Mus musculus Cysrt1, Cysteine-rich tail protein 1

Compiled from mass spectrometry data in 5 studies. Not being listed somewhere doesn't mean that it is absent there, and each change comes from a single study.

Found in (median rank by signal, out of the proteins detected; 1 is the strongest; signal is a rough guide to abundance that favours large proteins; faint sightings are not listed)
- paw skin	no. 2400 of 6900 (2 studies)
- stomach	no. 3900 of 7400 (2 studies, 3200 to 4500)
- hepatoma cells	no. 5200 of 8600 (1 study)

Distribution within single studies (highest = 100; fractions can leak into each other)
- paw skin 100